# Neurospora crassa Protein farnesyltransferase/geranylgeranyltransferase type-1 subunit alpha (NCU03632)

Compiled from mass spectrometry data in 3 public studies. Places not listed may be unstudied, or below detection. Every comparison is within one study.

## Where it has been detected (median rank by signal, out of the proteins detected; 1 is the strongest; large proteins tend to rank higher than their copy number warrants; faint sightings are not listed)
  mycelium; no. 1100 of 3600 (1 study)
  conidia; no. 1200 of 3600 (1 study)
  cultured cells; no. 1800 of 3200 (2 studies)